Effect of extracellular SARS-CoV-2 ORF8 on unpolarized human macrophages at 48 h

Unpolarized (M0) macrophages grown from blood monocytes with M-CSF were exposed to purified SARS-CoV-2 ORF8 protein at 1 µg/mL or mock-treated for 48 h. ORF8 is an accessory protein released by infected cells, and this design asks how it alters macrophage phenotype over a longer exposure.

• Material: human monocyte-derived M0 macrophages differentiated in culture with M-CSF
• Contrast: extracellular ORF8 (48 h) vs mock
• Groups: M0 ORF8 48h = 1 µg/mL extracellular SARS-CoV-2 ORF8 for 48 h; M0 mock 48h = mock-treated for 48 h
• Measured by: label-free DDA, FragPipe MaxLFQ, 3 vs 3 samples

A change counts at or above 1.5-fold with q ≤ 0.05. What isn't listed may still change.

Of 4239 proteins compared, 11 were higher and 5 lower in “M0 ORF8 48h” than in “M0 mock 48h”.

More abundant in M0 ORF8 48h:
Gene	Protein name	Fold	Same direction in	q
SIGLEC15	Sialic acid-binding Ig-like lectin 15	2.3×	3/3	0.03
SLAMF8	SLAM family member 8	2×	3/3	0.006
MRC1	Macrophage mannose receptor 1	1.9×	3/3	0.03
CYP1B1	Cytochrome P450 1B1	1.9×	3/3	0.01
SQSTM1	Sequestosome-1	1.7×	3/3	0.04
NDUFA6	NADH dehydrogenase [ubiquinone] 1 alpha subcomplex subunit 6	1.7×	3/3	0.04
MMP9	Matrix metalloproteinase-9	1.7×	3/3	0.02
PHF5A	PHD finger-like domain-containing protein 5A	1.6×	3/3	0.02
MMP14	Matrix metalloproteinase-14	1.5×	3/3	0.02
SLC1A3	Excitatory amino acid transporter 1	1.5×	3/3	0.03
SLC1A4	Neutral amino acid transporter A	1.5×	3/3	0.02

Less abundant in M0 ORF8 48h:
Gene	Protein	Fold	Same direction in	q
FNDC3A	Fibronectin type-III domain-containing protein 3A	1.7×	3/3	0.006
TXNIP	Thioredoxin-interacting protein	1.7×	2/2	0.04
PDCD4	Programmed cell death protein 4	1.7×	3/3	0.04
LY9	T-lymphocyte surface antigen Ly-9	1.5×	3/3	0.03
RBP1	Retinol-binding protein 1	1.5×	3/3	0.04

Raised proteins include the mannose receptor MRC1 (CD206), a marker of alternatively activated macrophages, along with SIGLEC15, SLAMF8, CYP1B1 and the metalloproteinases MMP9 and MMP14. Thioredoxin-interacting protein (TXNIP) and PDCD4 are among those that fall.